**Chpt1 (Cholinephosphotransferase 1), Rattus norvegicus**

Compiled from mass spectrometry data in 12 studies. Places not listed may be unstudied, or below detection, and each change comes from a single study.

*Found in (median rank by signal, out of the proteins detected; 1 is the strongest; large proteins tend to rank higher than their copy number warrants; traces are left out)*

kidney; rank 1200 of 7300 (3 studies, 680 to 1800)
kidney tubules; rank 1200 of 5900 (1 study)
heart; rank 1200 of 4200 (3 studies, 1000 to 2100)
glomerulus; rank 1700 of 6200 (1 study)
submandibular gland; rank 1600 of 4700 (1 study)
atrial cardiomyocytes; rank 1800 of 4400 (1 study)
NR8383 cells; rank 2700 of 6000 (1 study)
trigeminal ganglion; rank 3000 of 4800 (1 study)
spinal cord; rank 3200 of 5500 (2 studies, 2400 to 4100)
right ventricle; rank 3400 of 5300 (1 study)
left atrium; rank 3800 of 5600 (1 study)

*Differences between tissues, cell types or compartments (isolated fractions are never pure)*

liver vs brain [Rattus norvegicus]: 2.6-fold higher (n=8, technical repeats)